# Keratocan (Kera), Rattus norvegicus

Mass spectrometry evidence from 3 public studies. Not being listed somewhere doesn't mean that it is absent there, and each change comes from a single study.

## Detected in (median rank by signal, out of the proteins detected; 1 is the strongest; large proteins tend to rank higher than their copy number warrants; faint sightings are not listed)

- tibialis anterior muscle; no. 110 of 640 (1 study)
- plantaris muscle; no. 420 of 1100 (1 study)

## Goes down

- NHE6 knockout vs wild type — hippocampus of 8.5-month-old male rats — 1.3× (n=7)